== Lactic acid (entries 1 to 224 of 674) ==

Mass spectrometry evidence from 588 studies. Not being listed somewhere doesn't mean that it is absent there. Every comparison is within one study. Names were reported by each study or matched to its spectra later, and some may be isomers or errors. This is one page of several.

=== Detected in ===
blood plasma (Homo sapiens)	61 studies
liver (Mus musculus)	34 studies
blood serum (Mus musculus)	30 studies
blood serum (Homo sapiens)	26 studies
blood plasma (Mus musculus)	26 studies
heart (Mus musculus)	17 studies
feces (Homo sapiens)	12 studies
feces (Mus musculus)	11 studies
skeletal muscle (Mus musculus)	10 studies
urine (Homo sapiens)	9 studies
kidney (Mus musculus)	9 studies
cecal contents (Mus musculus)	9 studies
infected red blood cells (Plasmodium falciparum with Homo sapiens)	9 studies
liver (Rattus norvegicus)	9 studies
bone marrow-derived macrophages (Mus musculus)	8 studies
cerebrospinal fluid (Homo sapiens)	7 studies
K562 cells (Homo sapiens)	7 studies
brain (Mus musculus)	7 studies
lung (Mus musculus)	7 studies
gastrocnemius muscle (Mus musculus)	7 studies
cultured cells (Escherichia coli)	6 studies
liver (Homo sapiens)	6 studies
blood plasma (Rattus norvegicus)	6 studies
cultured cells (Saccharomyces cerevisiae)	6 studies
red blood cells (Homo sapiens)	5 studies
hippocampus (Mus musculus)	5 studies
feces (microbial community with Homo sapiens)	5 studies
MCF-7 cells (Homo sapiens)	4 studies
left ventricle (Homo sapiens)	4 studies
MDA-MB-231 cells (Homo sapiens)	4 studies
peritoneal macrophages (Mus musculus)	4 studies
quadriceps muscle (Mus musculus)	4 studies
CD8+ T cells (Mus musculus)	4 studies
cerebrospinal fluid (Mus musculus)	4 studies
spleen (Mus musculus)	4 studies
heart (Rattus norvegicus)	4 studies
skeletal muscle (Bos taurus)	3 studies
saliva (Homo sapiens)	3 studies
HEK293 cells (Homo sapiens)	3 studies
retina (Mus musculus)	3 studies
colon (Mus musculus)	3 studies
cecum (Mus musculus)	3 studies
cortex (Mus musculus)	3 studies
urine (Rattus norvegicus)	3 studies
cultured cells (Streptococcus mutans)	3 studies
shoot (Arabidopsis thaliana)	2 studies
leaf (Arabidopsis thaliana)	2 studies
blood serum (Canis lupus familiaris)	2 studies
larva (Danio rerio)	2 studies
liver (Danio rerio)	2 studies
whole body (Drosophila melanogaster)	2 studies
head (Drosophila melanogaster)	2 studies
prostate cancer cell lines (Homo sapiens)	2 studies
stomach cancer cell lines (Homo sapiens)	2 studies
thyroid cancer cells (Homo sapiens)	2 studies
urinary tract cancer cells (Homo sapiens)	2 studies
pancreas (Homo sapiens)	2 studies
MDA-MB-468 cells (Homo sapiens)	2 studies
breast milk (Homo sapiens)	2 studies
786-O cells (Homo sapiens)	2 studies
PC-3 cells (Homo sapiens)	2 studies
CAR T cells (Homo sapiens)	2 studies
xenograft tumor (Homo sapiens with Mus musculus)	2 studies
U2OS cells (Homo sapiens)	2 studies
brain organoids (Homo sapiens)	2 studies
A375 cells (Homo sapiens)	2 studies
right ventricle (Homo sapiens)	2 studies
cerebellum (Homo sapiens)	2 studies
blood (Homo sapiens)	2 studies
SEM cells (Homo sapiens)	2 studies
leaf (Lactuca sativa)	2 studies
blood (Mus musculus)	2 studies
small intestine contents (Mus musculus)	2 studies
cecal contents (Mus musculus with Clostridium sporogenes)	2 studies
feces (Mus musculus with Clostridium sporogenes)	2 studies
urine (Mus musculus)	2 studies
heart ventricle (Mus musculus)	2 studies
brown adipose tissue (Mus musculus)	2 studies
CD4+ T cells (Mus musculus)	2 studies
macrophages (Mus musculus)	2 studies
red blood cells (Mus musculus)	2 studies
cerebral cortex (Mus musculus)	2 studies
spleen B cells (Mus musculus)	2 studies
microglia (Mus musculus)	2 studies
frontal cortex (Mus musculus)	2 studies
brain (Rattus norvegicus)	2 studies
blood serum (Rattus norvegicus)	2 studies
hippocampus (Rattus norvegicus)	2 studies
right ventricle (Rattus norvegicus)	2 studies
cultured cells (Salmonella enterica)	2 studies
cultured cells (Staphylococcus aureus)	2 studies
feces (microbial community with Mus musculus)	2 studies
cultured cells (Acinetobacter johnsonii)	1 study
cultured cells (Acinetobacter radioresistens)	1 study
whole animal (Aphaenogaster picea)	1 study
seedling (Arabidopsis thaliana)	1 study
inflorescence (Arabidopsis thaliana)	1 study
root (Arabidopsis thaliana)	1 study
cultured cells (Auxenochlorella protothecoides)	1 study
merozoites (Babesia divergens)	1 study
cultured cells (Bacillus subtilis)	1 study
cultured cells (Beauveria bassiana)	1 study
blood serum (Bos indicus)	1 study
blood serum (Bos taurus)	1 study
blood plasma (Bos taurus)	1 study
uterine fluid (Bos taurus)	1 study
aortic endothelial cells (Bos taurus)	1 study
hypocotyl explant (Brassica napus)	1 study
root (Brassica napus with Plasmodiophora brassicae)	1 study
whole animal (Caenorhabditis elegans)	1 study
L1 larva (Caenorhabditis elegans)	1 study
biceps femoris muscle (Canis lupus familiaris)	1 study
long digital extensor muscle (Canis lupus familiaris)	1 study
MDCK cells (Canis lupus familiaris)	1 study
blood plasma (Canis lupus familiaris)	1 study
feces (Canis lupus familiaris)	1 study
blood plasma (Capra hircus)	1 study
milk (Capra hircus)	1 study
whole larvae (Centroptilum triangulifer)	1 study
cultured cells (Chlamydomonas reinhardtii)	1 study
root (Cynodon transvaalensis with Belonolaimus longicaudatus)	1 study
embryo (Danio rerio)	1 study
brain (Danio rerio)	1 study
eye (Danio rerio)	1 study
fin (Danio rerio)	1 study
heart (Danio rerio)	1 study
intestine (Danio rerio)	1 study
muscle (Danio rerio)	1 study
blood serum (Danio rerio)	1 study
larva (Drosophila melanogaster)	1 study
whole body (Drosophila pseudoobscura)	1 study
whole body (Drosophila sechellia)	1 study
whole body (Drosophila simulans)	1 study
larva (Duponchelia fovealis)	1 study
larva (Duponchelia fovealis with Beauveria bassiana)	1 study
feces (Felis catus)	1 study
cultured cells (Fusobacterium nucleatum)	1 study
cultured cells (Haemophilus influenzae)	1 study
latex (Hevea brasiliensis)	1 study
autonomic ganglia cancer cell lines (Homo sapiens)	1 study
biliary tract cancer cell lines (Homo sapiens)	1 study
bone cancer cell lines (Homo sapiens)	1 study
breast cancer cell lines (Homo sapiens)	1 study
central nervous system cancer cell lines (Homo sapiens)	1 study
endometrium cancer cell lines (Homo sapiens)	1 study
haematopoietic and lymphoid cancer cell lines (Homo sapiens)	1 study
kidney cancer cell lines (Homo sapiens)	1 study
large intestine cancer cell lines (Homo sapiens)	1 study
liver cancer cell lines (Homo sapiens)	1 study
lung cancer cell lines (Homo sapiens)	1 study
esophagus cancer cell lines (Homo sapiens)	1 study
ovary cancer cell lines (Homo sapiens)	1 study
pancreas cancer cell lines (Homo sapiens)	1 study
pleura cancer cell lines (Homo sapiens)	1 study
salivary gland cancer cell lines (Homo sapiens)	1 study
skin cancer cell lines (Homo sapiens)	1 study
soft tissue cancer cell lines (Homo sapiens)	1 study
upper aerodigestive tract cancer cell lines (Homo sapiens)	1 study
scalp (Homo sapiens)	1 study
glioma cells (Homo sapiens)	1 study
small airway epithelial cells (Homo sapiens with Human metapneumovirus)	1 study
armpit skin surface (Homo sapiens)	1 study
HL-60 cells (Homo sapiens)	1 study
prostate (Homo sapiens)	1 study
lung fibroblasts (Homo sapiens)	1 study
HT-29 cells (Homo sapiens)	1 study
skeletal muscle (Homo sapiens)	1 study
DIPG cells (Homo sapiens)	1 study
HepG2 cells (Homo sapiens)	1 study
neuroblastoma cell lines (Homo sapiens)	1 study
osteosarcoma cell lines (Homo sapiens)	1 study
ovarian cancer cell lines (Homo sapiens)	1 study
pancreatic cancer cell lines (Homo sapiens)	1 study
soft tissue sarcoma cells (Homo sapiens)	1 study
upper aerodigestive cancer cells (Homo sapiens)	1 study
skin fibroblasts (Homo sapiens)	1 study
foreskin (Homo sapiens)	1 study
HTR-8/SVneo cells (Homo sapiens)	1 study
blood serum (Homo sapiens with Plasmodium falciparum)	1 study
feces (Homo sapiens with microbial community)	1 study
fibroblasts (Homo sapiens)	1 study
NCI/ADR-RES cells (Homo sapiens)	1 study
8988T cells (Homo sapiens)	1 study
melanoma xenograft tumor (Homo sapiens with Mus musculus)	1 study
blood platelets (Homo sapiens)	1 study
HT-1080 cells (Homo sapiens)	1 study
induced neurons (Homo sapiens)	1 study
HK-2 cells (Homo sapiens)	1 study
786-M1A cells (Homo sapiens)	1 study
786-M2A cells (Homo sapiens)	1 study
HOG cells (Homo sapiens)	1 study
monocyte-derived macrophages (Homo sapiens)	1 study
monocyte-derived macrophages (Homo sapiens with Leishmania donovani)	1 study
MOLM-13 cells (Homo sapiens)	1 study
midbrain organoids (Homo sapiens)	1 study
neutrophils (Homo sapiens)	1 study
thyroid (Homo sapiens)	1 study
hPSC-derived Schwann cells (Homo sapiens)	1 study
fallopian tube epithelial cells (Homo sapiens)	1 study
ovarian cancer cells (Homo sapiens)	1 study
BIN-67 cells (Homo sapiens)	1 study
UOK262 cells (Homo sapiens)	1 study
A549 cells (Homo sapiens)	1 study
A549 cells (Homo sapiens with Rickettsia parkeri)	1 study
kidney perfusate (Homo sapiens)	1 study
amniotic fluid (Homo sapiens)	1 study
inferior temporal gyrus (Homo sapiens)	1 study
ICC21 cells (Homo sapiens)	1 study
prostate tumor xenograft (Homo sapiens with Mus musculus)	1 study
multiple myeloma cells (Homo sapiens)	1 study
SGBS adipocytes (Homo sapiens)	1 study
peripheral blood mononuclear cells (Homo sapiens)	1 study
tumor-associated myeloid cells (Homo sapiens)	1 study
rectal tumor (Homo sapiens)	1 study
KURAMOCHI cells (Homo sapiens)	1 study
cortical organoids (Homo sapiens)	1 study
CD8 CAR-T cells (Homo sapiens)	1 study
primary tumor (Homo sapiens)	1 study
metastatic tumor (Homo sapiens)	1 study
glioblastoma cells (Homo sapiens)	1 study
JHOC-5 cells (Homo sapiens)	1 study
skin-derived cells (Homo sapiens)	1 study
BT-474 cells (Homo sapiens)	1 study
CAL-120 cells (Homo sapiens)	1 study